**Mus musculus Kars (Lysine--tRNA ligase) [Q8R2P8]**

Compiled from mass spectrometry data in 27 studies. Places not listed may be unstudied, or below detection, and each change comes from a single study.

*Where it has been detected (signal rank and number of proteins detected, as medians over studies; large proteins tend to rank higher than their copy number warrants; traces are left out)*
• NSC-34 cells	rank 100 of 6300 (1 study)
• ML-1 cells	rank 180 of 7000 (1 study)
• KPK cells	rank 150 of 3700 (1 study)
• B cells	rank 230 of 7500 (1 study)
• Th17 cells	rank 210 of 6000 (1 study)
• somites	rank 260 of 7500 (1 study)
• anterior presomitic mesoderm	rank 260 of 7500 (1 study)
• posterior presomitic mesoderm	rank 270 of 7400 (1 study)
• KP-1 cells	rank 230 of 3600 (1 study)
• reticulocytes	rank 180 of 2000 (1 study)
• N9 microglia	rank 400 of 6300 (1 study)
• cortical astrocytes	rank 520 of 6500 (1 study)
• MH22a cells	rank 520 of 6300 (1 study)
• left atrium	rank 650 of 5500 (1 study)
• AML12 cells	rank 610 of 4100 (1 study)
• right atrium	rank 710 of 5500 (1 study)
• lens fiber cells	rank 480 of 2300 (1 study)
• thalamus	rank 950 of 8800 (1 study)
• tendon	rank 560 of 2300 (1 study)
• Hepa 1-6 cells	rank 860 of 4500 (1 study)
• muscle	rank 770 of 3500 (1 study)
• right ventricle	rank 940 of 3600 (2 studies, 720 to 1200)
• left ventricle	rank 940 of 3500 (2 studies, 680 to 1200)
• olfactory bulb	rank 1100 of 2800 (1 study)
• kidney (Mus musculus with Mouse kidney parvovirus)	rank 1100 of 2100 (1 study)
• aorta	rank 1100 of 1900 (1 study)

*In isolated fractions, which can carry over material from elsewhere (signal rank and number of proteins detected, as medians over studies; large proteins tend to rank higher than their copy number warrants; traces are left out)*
• MH-S cells, extracellular vesicles	rank 450 of 4300 (1 study)
• 4T1 cells, extracellular vesicles	rank 270 of 1100 (1 study)
• cerebral cortex, synaptoneurosomes	rank 1700 of 8600 (1 study)
• striatum, synaptosomes	rank 2100 of 7800 (1 study)

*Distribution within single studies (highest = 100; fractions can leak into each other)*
• liver 100, kidney 58, brain 58

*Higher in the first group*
• liver of LAP-tTA/tetO-MYC mice; MYC-driven hepatocellular carcinoma (MYC on) vs normal liver (MYC off): 1.9x (n=9)

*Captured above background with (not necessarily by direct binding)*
• anti-GFP pull-downs from mouse fibroblasts expressing EGFP-tagged bait; EGFP-Fis1 pull-down vs EGFP-OMP25 pull-down: 3.6x (n=3)
• pull-downs with biotinylated peptides from sciatic nerve axoplasm of mice; R4 peptide pull-down vs N4 control peptide pull-down: quantified only in R4 peptide (n=3)

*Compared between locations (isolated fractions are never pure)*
• Mus musculus; liver vs brain: 1.7x higher (n=2)